# PA0769 (DUF4845 domain-containing protein) in Pseudomonas aeruginosa

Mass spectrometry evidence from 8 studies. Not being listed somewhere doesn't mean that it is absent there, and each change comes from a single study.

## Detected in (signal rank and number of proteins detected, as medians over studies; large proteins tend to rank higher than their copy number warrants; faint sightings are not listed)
- cultured cells [#1500 of 3800 (5 studies, 720 to 1700)]
- cultured cells (Pseudomonas aeruginosa with Pseudomonas phage phiKZ) [#1700 of 3000 (2 studies, 1600 to 1900)]
- cultured cells (Pseudomonas aeruginosa with Pseudomonas phage WCHPA-P1) [#2100 of 3400 (1 study)]

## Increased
- oxaborole-resistant mutant 5 vs wild type [Pseudomonas aeruginosa cultured in LB medium to early stationary phase]: 1.6× (n=4)
- oxaborole-resistant mutant 7 vs wild type [Pseudomonas aeruginosa cultured in LB medium to early stationary phase]: 2.5× (n=4)
- oxaborole-resistant mutant 10 vs wild type [Pseudomonas aeruginosa cultured in LB medium to early stationary phase]: 3.1× (n=4)